== ZMO1586 Bacterioferritin in Zymomonas mobilis ==

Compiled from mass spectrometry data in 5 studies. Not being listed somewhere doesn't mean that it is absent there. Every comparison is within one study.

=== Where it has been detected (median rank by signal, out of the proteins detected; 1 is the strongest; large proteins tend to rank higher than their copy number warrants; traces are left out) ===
- cultured cells  #800 of 1500 (5 studies, 210 to 980)

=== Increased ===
- Zymomonas mobilis ZM4 cells grown in rich medium with glucose | aerobic vs anaerobic growth, rich medium, growth phase | 2-fold (n=3)
- Zymomonas mobilis ZM4 cells grown in rich medium with glucose | aerobic vs anaerobic growth, rich medium, stationary phase | 1.8-fold (n=3)
- anaerobic minimal-medium cultures of Zymomonas mobilis ZM4 grown on glucose | ammonium-limited shift to N2 fixation (2 h) vs ammonium-replete control at 2 h | 1.7-fold (n=2)
- anaerobic minimal-medium cultures of Zymomonas mobilis ZM4 grown on glucose | 6 h vs first sample during ammonium-limited shift to N2 fixation | 1.9-fold (n=3)

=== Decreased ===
- extracellular fraction (culture supernatant) of Zymomonas mobilis ZM4 expressing Caulobacter crescentus glycosyl hydrolase GH3 | sucrose-adapted growth vs glucose growth | 2-fold (n=3)